== NDRG1 Protein NDRG1, Equus caballus ==

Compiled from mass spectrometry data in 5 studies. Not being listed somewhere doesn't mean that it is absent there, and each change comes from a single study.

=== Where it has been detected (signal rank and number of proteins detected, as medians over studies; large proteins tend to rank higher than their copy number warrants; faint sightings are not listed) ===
  myofibroblasts	no. 640 of 3200 (1 study)
  articular cartilage	no. 620 of 3000 (1 study)
  common digital extensor tendon	no. 730 of 3800 (1 study)
  superficial digital flexor tendon	no. 800 of 4600 (1 study)
  deep digital flexor tendon	no. 810 of 3900 (1 study)
  right atrium	no. 1700 of 3900 (2 studies, 1700 to 1800)
  left atrium	no. 1900 of 3800 (2 studies, 1700 to 2100)
  right ventricle	no. 2200 of 4600 (1 study)
  left ventricle	no. 2400 of 4500 (1 study)